NOP16 – Nucleolar protein 16 in Homo sapiens (entries 1 to 244 of 733)

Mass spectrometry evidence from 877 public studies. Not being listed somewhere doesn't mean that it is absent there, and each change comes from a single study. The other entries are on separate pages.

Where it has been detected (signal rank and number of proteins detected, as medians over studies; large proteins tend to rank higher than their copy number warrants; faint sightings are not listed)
  colon cancer cells — rank 660 of 6100 (1 study)
  BLM cells — rank 750 of 7700 (1 study)
  PEO1 cells — rank 680 of 6300 (1 study)
  1BR3-hTERT cells — rank 760 of 7400 (1 study)
  SK-MEL-147 cells — rank 820 of 8000 (1 study)
  OV231 cells — rank 780 of 7200 (1 study)
  VL-17A cells — rank 780 of 6100 (1 study)
  aortic smooth muscle cells — rank 810 of 5300 (1 study)
  OVCAR-3 cells — rank 970 of 7300 (3 studies, 930 to 1800)
  A549 cells (Homo sapiens with Influenza A virus) — rank 1100 of 8600 (3 studies, 940 to 1600)
  soleus muscle — rank 900 of 5800 (1 study)
  SK-MEL-2 cells — rank 980 of 6600 (1 study)
  MEL202 R625G-DEG cells — rank 1100 of 7900 (1 study)
  imBMEP-A cells — rank 730 of 3500 (1 study)
  prostate cancer cells — rank 1100 of 8400 (2 studies, 1100 to 1200)
  A431 cells — rank 1100 of 7900 (3 studies, 1000 to 2500)
  1321N1 cells — rank 1300 of 11000 (1 study)
  OV81.2 cells — rank 1100 of 7200 (1 study)
  BeWo b30 cells — rank 900 of 4000 (1 study)
  RCC4 cells — rank 1100 of 6300 (1 study)
  JSQ-3 cells — rank 830 of 3300 (1 study)
  MIA PaCa-2 cells — rank 1100 of 6100 (9 studies, middle half 1100 to 1400)
  HaCaT cells (Homo sapiens with Human alphaherpesvirus 1) — rank 1100 of 5800 (1 study)
  urothelial cells — rank 1300 of 7500 (1 study)
  MelJuSo cells — rank 1000 of 5000 (2 studies)
  PLB-985 cells — rank 1100 of 5900 (1 study)
  AMO-1 cells — rank 960 of 3900 (2 studies, 700 to 1200)
  SQ20B cells — rank 870 of 3200 (1 study)
  urothelial cells (Homo sapiens with BK polyomavirus) — rank 1300 of 7500 (1 study)
  NLF cells — rank 930 of 3600 (1 study)
  hESC-derived organoids — rank 1300 of 7200 (1 study)
  HEK293T cells (Homo sapiens with Severe acute respiratory syndrome coronavirus 2) — rank 1100 of 5200 (1 study)
  naive pluripotent stem cells — rank 1000 of 4300 (1 study)
  neuroblastoma cells — rank 980 of 3800 (1 study)
  GP2d cells — rank 1300 of 6200 (1 study)
  DKFZ-BT66 cells — rank 1200 of 5700 (1 study)
  LUHMES cells — rank 1100 of 4700 (2 studies)
  ChiPS4 cells — rank 1000 of 3900 (1 study)
  DKFZ-BT40 cells — rank 1200 of 5600 (1 study)
  fibroblasts (Homo sapiens with Human betaherpesvirus 5) — rank 1400 of 6900 (1 study)
  SK-N-BE(2)-C cells — rank 1100 of 4700 (1 study)
  SK-N-BE(2) cells (Homo sapiens with Human alphaherpesvirus 3) — rank 1200 of 5600 (1 study)
  T2 cells — rank 1100 of 4700 (1 study)
  gastric cancer cell lines — rank 1500 of 7500 (1 study)
  H460 cells — rank 1200 of 4800 (2 studies, 430 to 1900)
  giant cell tumor of bone cells — rank 1400 of 7000 (1 study)
  SW480 cells — rank 1400 of 6700 (8 studies, middle half 1200 to 1800)
  cancer cell lines — rank 1400 of 6900 (2 studies, 1100 to 1700)
  T-REx-293 cells — rank 1500 of 7100 (2 studies, 840 to 2100)
  SF188 cells — rank 920 of 2800 (1 study)
  osteosarcoma cells — rank 1500 of 7100 (1 study)
  induced pluripotent stem cells — rank 1500 of 7000 (20 studies, middle half 1300 to 2100)
  H1975 cells — rank 980 of 3000 (1 study)
  BEAS-2B cells — rank 900 of 2500 (1 study)
  A549 cells (Homo sapiens with Simian adenovirus Y25 with Severe acute respiratory syndrome coronavirus 2) — rank 1400 of 6400 (1 study)
  RKO cells — rank 1300 of 5200 (9 studies, middle half 1200 to 1500)
  HAP1 cells — rank 1500 of 7100 (11 studies, middle half 1300 to 1800)
  KM12L4a cells — rank 1400 of 5600 (1 study)
  DU145 cells — rank 1500 of 6200 (2 studies, 780 to 2100)
  SNU-423 cells — rank 1500 of 6600 (1 study)
  fibroblasts — rank 1600 of 7300 (3 studies, 1300 to 2600)
  HEK293 Flp-In cells — rank 1700 of 8400 (1 study)
  pericytes (Homo sapiens with Severe acute respiratory syndrome coronavirus 2) — rank 1500 of 6500 (1 study)
  KM12 cells — rank 1400 of 5500 (2 studies, 1000 to 1700)
  NBL-S cells — rank 1200 of 3900 (1 study)
  RC-K8 cells — rank 1700 of 7800 (1 study)
  Flp-In 293 cells — rank 1700 of 7700 (1 study)
  KM12C cells — rank 1600 of 6800 (1 study)
  endothelial cells — rank 600 of 1000 (1 study)
  BT12 cells — rank 920 of 2400 (1 study)
  SIG-M5 cells — rank 1500 of 5800 (1 study)
  SK-MEL-28 cells — rank 1600 of 7000 (2 studies, 1500 to 1800)
  HBEC3-KT cells — rank 1300 of 4600 (1 study)
  SUM159PT cells — rank 1400 of 5500 (5 studies, 580 to 4000)
  SK-MEL-239 cells — rank 1300 of 4700 (1 study)
  451Lu cells — rank 1200 of 4000 (1 study)
  A375R cells — rank 1500 of 5600 (1 study)
  U1 cells (Homo sapiens with Human immunodeficiency virus 1) — rank 1600 of 6400 (1 study)
  Kasumi-1 cells — rank 1300 of 4500 (2 studies)
  LN-18 cells — rank 930 of 2300 (1 study)
  Huh7 cells — rank 1700 of 7200 (11 studies, middle half 1500 to 2200)
  Hs 578T cells — rank 1500 of 5600 (2 studies, 1300 to 1600)
  LPS141 cells — rank 1600 of 6600 (1 study)
  BE(2)-C cells — rank 1500 of 5400 (2 studies, 1300 to 1600)
  SNU-C5 cells (Homo sapiens with Escherichia coli) — rank 1900 of 9100 (1 study)
  N/TERT-1 keratinocytes — rank 1700 of 6900 (1 study)
  Calu-3 cells — rank 1700 of 7400 (2 studies)
  HMy2.C1R cells — rank 1800 of 7700 (1 study)
  LNCaP cells — rank 1600 of 6300 (5 studies, 1100 to 2700)
  293T cells (Homo sapiens with Severe acute respiratory syndrome coronavirus 2) — rank 1800 of 7600 (1 study)
  SNU-387 cells — rank 1600 of 6300 (2 studies, 1300 to 1900)
  bone marrow mesenchymal stem cells — rank 1700 of 7100 (1 study)
  Ramos cells — rank 1400 of 4500 (5 studies, 1300 to 2600)
  SNU-C5 cells — rank 1800 of 8000 (1 study)
  colon organoids — rank 1800 of 7500 (1 study)
  HEK293 cells — rank 1700 of 6600 (39 studies, middle half 1500 to 2200)
  HMC3 cells — rank 1900 of 8100 (2 studies, 1500 to 2200)
  pericytes (Homo sapiens with Human immunodeficiency virus 1 with Severe acute respiratory syndrome coronavirus 2) — rank 1700 of 6500 (1 study)
  TIG-3 cells — rank 1700 of 6700 (1 study)
  lymphoma cell lines — rank 2000 of 9100 (1 study)
  Huh7 cells (Homo sapiens with Severe acute respiratory syndrome coronavirus 2) — rank 1600 of 5900 (2 studies, 1500 to 1700)
  HPNE cells — rank 1500 of 4900 (1 study)
  A375 cells — rank 1600 of 6000 (13 studies, middle half 1100 to 2000)
  MDA-MB-436 cells — rank 850 of 1600 (1 study)
  HT-29 cells — rank 1800 of 7100 (6 studies, 1400 to 3000)
  Calu-3 cells (Homo sapiens with Severe acute respiratory syndrome coronavirus 2) — rank 1800 of 7400 (3 studies, 1800 to 2000)
  A549-ACE2 cells (Homo sapiens with Severe acute respiratory syndrome coronavirus 2) — rank 1600 of 5700 (3 studies, 970 to 1900)
  HEL cells — rank 1600 of 5500 (1 study)
  trophectoderm-like cells — rank 2000 of 8600 (1 study)
  MO3.13 cells — rank 910 of 1800 (2 studies, 820 to 1000)
  hematopoietic stem cells — rank 1300 of 3500 (1 study)
  proximal tubular epithelial cells — rank 1700 of 6400 (1 study)
  renal proximal tubular epithelial cells (Homo sapiens with BK polyomavirus) — rank 1800 of 7500 (1 study)
  KM12SM cells — rank 1700 of 6700 (1 study)
  HUVEC-CS cells — rank 1600 of 5900 (1 study)
  UT-7 cells — rank 1600 of 5900 (1 study)
  renal proximal tubular epithelial cells — rank 1900 of 7500 (1 study)
  HCT116 cells — rank 1600 of 5300 (33 studies, middle half 1300 to 1900)
  embryonic stem cells — rank 1800 of 7100 (6 studies, 990 to 3100)
  H9 embryonic stem cells — rank 1500 of 4600 (1 study)
  SK-N-BE(2) cells — rank 1800 of 6600 (2 studies, 1400 to 2100)
  Merkel cell carcinoma xenograft tumor (Homo sapiens with Mus musculus) — rank 2300 of 11000 (1 study)
  kidney tubular epithelial cells — rank 2100 of 9200 (1 study)
  glioblastoma cells — rank 1900 of 7200 (3 studies, 1800 to 4900)
  MCF10A cells — rank 1500 of 4900 (8 studies, middle half 1200 to 1800)
  PC-3 cells — rank 1800 of 6900 (7 studies, 1400 to 3200)
  A2780 cells — rank 1900 of 7300 (3 studies, 1200 to 2100)
  OCI-AML2 cells — rank 1600 of 5200 (2 studies)
  SW620 cells — rank 1800 of 6500 (5 studies, 1200 to 2100)
  A549 cells (Homo sapiens with Human adenovirus C serotype 5) — rank 1700 of 5600 (1 study)
  SW48 cells — rank 1300 of 3400 (1 study)
  Jurkat cells — rank 1800 of 6200 (17 studies, middle half 1400 to 2300)
  ERα-CALUX cells — rank 1500 of 4700 (1 study)
  EBC-1 cells — rank 1600 of 5000 (2 studies, 1000 to 2200)
  NCI-H2030 cells — rank 1800 of 6200 (1 study)
  RD cells — rank 2000 of 7700 (2 studies, 1700 to 2300)
  SK-BR-3 cells — rank 1500 of 4500 (2 studies, 1000 to 2000)
  acute myeloid leukemia cells — rank 1500 of 4300 (1 study)
  PSN1 cells — rank 2200 of 8900 (1 study)
  OVCAR-8 cells — rank 1800 of 6300 (2 studies, 1300 to 2400)
  brain endothelial cells — rank 2100 of 8500 (1 study)
  A549-ACE2 cells — rank 1700 of 5700 (3 studies, 1000 to 2000)
  A549 cells — rank 1800 of 6300 (25 studies, middle half 1300 to 2100)
  MD55A3 cells — rank 2000 of 7700 (1 study)
  pancreatic cancer cells — rank 1800 of 6300 (3 studies, 1400 to 2300)
  KG-1 cells — rank 1800 of 6000 (1 study)
  RD cells (Homo sapiens with Enterovirus A71) — rank 1200 of 2600 (1 study)
  Hep3B2.1-7 cells — rank 1900 of 6600 (1 study)
  K562 cells — rank 1800 of 6000 (22 studies, middle half 1400 to 2300)
  KYSE-270 cells — rank 2100 of 8300 (1 study)
  T-ALL cells — rank 2000 of 7500 (1 study)
  SKM-1 cells — rank 1800 of 6000 (1 study)
  OCI-AML5 cells — rank 1800 of 5900 (1 study)
  HT-1080 cells — rank 1700 of 5000 (5 studies, 1600 to 1700)
  KG-1a cells — rank 1800 of 6000 (1 study)
  SD-1 cells — rank 1800 of 5700 (1 study)
  U937 cells — rank 1800 of 5800 (5 studies, 1600 to 2000)
  pancreatic cancer cell lines — rank 1400 of 3500 (1 study)
  CuFi-5 cells — rank 1400 of 3700 (1 study)
  neural progenitor cells — rank 2000 of 7300 (3 studies, 1800 to 3000)
  NCI-H1975 cells — rank 1800 of 5500 (2 studies, 1500 to 2100)
  melanoma cells — rank 2100 of 7400 (1 study)
  HEK293T cells — rank 1800 of 5500 (39 studies, middle half 1400 to 2300)
  embryoid bodies — rank 2100 of 7200 (1 study)
  SK-N-SH cells (Homo sapiens with Severe acute respiratory syndrome coronavirus 2) — rank 1700 of 4600 (1 study)
  T cells — rank 1600 of 4400 (5 studies, 1300 to 2400)
  aortic endothelial cells — rank 2300 of 8600 (1 study)
  LS180 cells — rank 2600 of 11000 (1 study)
  colorectal cancer organoids — rank 1900 of 6200 (3 studies, 1700 to 2500)
  HCT-15 cells — rank 1900 of 5900 (2 studies, 1800 to 2000)
  TEX cells — rank 2000 of 6800 (1 study)
  MCF-7 cells — rank 1800 of 5000 (27 studies, middle half 1400 to 2200)
  Flp-In T-REx 293 cells — rank 2300 of 8300 (1 study)
  JeKo-1 cells — rank 1800 of 5500 (1 study)
  OE33 cells — rank 1700 of 4600 (2 studies, 1400 to 1900)
  HEL92.1.7 cells — rank 1900 of 5800 (1 study)
  SW1463 cells — rank 2300 of 8600 (1 study)
  LS1034 cells — rank 2200 of 7900 (1 study)
  22Rv1 cells — rank 1800 of 5100 (9 studies, middle half 1300 to 2000)
  Huh7 xenograft tumor (Homo sapiens with Mus musculus) — rank 1700 of 4400 (1 study)
  A549-ACE2 cells (Homo sapiens with Severe acute respiratory syndrome-related coronavirus) — rank 1900 of 5700 (1 study)
  A1847 cells — rank 1700 of 4400 (1 study)
  H1944 cells — rank 1300 of 2700 (1 study)
  CD8+ CAR-T cells — rank 2000 of 6400 (1 study)
  SEM cells — rank 2300 of 8100 (1 study)
  OMM2.3 cells — rank 1500 of 3300 (1 study)
  H1299 cells — rank 2200 of 7300 (3 studies, 1400 to 3400)
  kidney endothelial cells — rank 2400 of 8500 (1 study)
  LNCaP AI cells — rank 2100 of 6700 (1 study)
  B-ALL cells — rank 1100 of 1800 (1 study)
  NCI-H23 cells — rank 2000 of 6100 (2 studies, 1800 to 2300)
  A-498 cells — rank 1900 of 5300 (2 studies, 1700 to 2100)
  U-87 MG cells — rank 2200 of 7400 (3 studies, 1400 to 3100)
  lung endothelial cells — rank 2400 of 8500 (1 study)
  T47D cells — rank 2000 of 5900 (3 studies, 2000 to 2300)
  pericytes — rank 2100 of 6500 (1 study)
  NCI-H1568 cells — rank 2200 of 7200 (1 study)
  MV4-11 cells — rank 2100 of 6300 (6 studies, 1700 to 2900)
  CD4+CCR6+ T cells — rank 1900 of 5000 (1 study)
  BT-549 cells — rank 2000 of 5900 (4 studies, 1700 to 2900)
  HepG2 cells — rank 2100 of 6400 (18 studies, middle half 1800 to 2500)
  MM6 cells — rank 2000 of 5900 (1 study)
  synovial fibroblasts — rank 1200 of 2200 (1 study)
  MCF7 and T47D cells — rank 2300 of 7400 (1 study)
  MOLM-13 cells — rank 2000 of 5800 (3 studies, 1900 to 2300)
  stem cell-derived islets — rank 1800 of 4700 (1 study)
  Mono-Mac-6 cells — rank 2000 of 6000 (1 study)
  293T cells — rank 2000 of 5400 (2 studies, 1800 to 2100)
  THP-1 macrophages (Homo sapiens with Vaccinia virus) — rank 2300 of 7200 (1 study)
  ME-1 cells — rank 2000 of 5800 (1 study)
  U2OS cells — rank 2200 of 6500 (14 studies, middle half 1100 to 3500)
  breast tumor — rank 1800 of 4600 (3 studies, 1800 to 3000)
  H1688 cells — rank 1300 of 2200 (1 study)
  coronary artery smooth muscle cells — rank 1700 of 3800 (1 study)
  DLD-1 cells — rank 1800 of 4200 (8 studies, middle half 1600 to 2200)
  cultured cancer cells — rank 2500 of 8300 (1 study)
  endothelial colony forming cells — rank 2500 of 8300 (1 study)
  MDA-MB-468 cells — rank 2000 of 5400 (4 studies, 1800 to 3800)
  esophagus — rank 2100 of 5800 (3 studies, 1400 to 2300)
  BT-20 cells — rank 2500 of 8100 (1 study)
  HPDE cells — rank 1400 of 2500 (1 study)
  MEG-01 cells — rank 2400 of 7300 (2 studies, 1600 to 3100)
  ARPE-19 cells — rank 2500 of 8300 (1 study)
  mobilized peripheral blood CD34+ cells — rank 2600 of 8300 (1 study)
  NB1 cells — rank 2600 of 8300 (2 studies, 2500 to 2600)
  SH-SY5Y cells — rank 2400 of 7500 (12 studies, middle half 2000 to 3100)
  Huh7 cells (Homo sapiens with Poliovirus) — rank 1200 of 1800 (1 study)
  RH36 cells — rank 1800 of 4300 (1 study)
  RS4;11 cells — rank 2100 of 5800 (1 study)
  iPSC-derived endothelial cells — rank 2300 of 6700 (1 study)
  H441 cells — rank 2500 of 7600 (3 studies, 1900 to 2500)
  A549-hACE2 cells (Homo sapiens with Severe acute respiratory syndrome coronavirus 2) — rank 2300 of 6700 (1 study)
  NB4 cells — rank 2000 of 4900 (2 studies, 1900 to 2100)
  liver endothelial cells — rank 2600 of 8400 (1 study)
  HaCaT cells — rank 2200 of 5800 (5 studies, 1100 to 2700)
  ML-2 cells — rank 2200 of 5800 (1 study)
  HFF-1 cells — rank 2400 of 7200 (2 studies, 1800 to 3100)
  CD4+ T cells — rank 2500 of 7700 (2 studies, 940 to 4100)
  HL-60 cells — rank 2100 of 5500 (4 studies, 580 to 3100)
  HPAF-II cells — rank 1700 of 3400 (2 studies, 1200 to 2100)
  luminal progenitor cells — rank 2200 of 5800 (1 study)
  EOL-1 cells — rank 2200 of 5900 (1 study)
  fibroblasts (Homo sapiens with human cytomegalovirus) — rank 2300 of 6600 (1 study)
  iPSC-derived cardiomyocyte differentiation culture — rank 1900 of 4400 (1 study)